# CELE_F55A11.1 – EF-hand domain-containing protein in Caenorhabditis elegans

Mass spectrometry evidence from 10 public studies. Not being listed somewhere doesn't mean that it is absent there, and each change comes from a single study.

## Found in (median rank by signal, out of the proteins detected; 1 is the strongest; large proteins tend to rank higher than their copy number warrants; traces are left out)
  whole organism [#1100 of 4100 (2 studies, 900 to 1400)]
  whole body [#1600 of 5100 (3 studies, 1600 to 1700)]
  young adult [#1900 of 4900 (1 study)]
  whole animal [#1800 of 4300 (1 study)]
  gonad [#1900 of 2700 (1 study)]

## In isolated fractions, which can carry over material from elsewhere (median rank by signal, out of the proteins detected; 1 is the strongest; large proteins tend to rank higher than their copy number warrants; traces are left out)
  whole animal, polysomes [#720 of 2900 (1 study)]

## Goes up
  whole Caenorhabditis elegans worms | ufd-3 mutant vs wild type | 1.7× (n=3)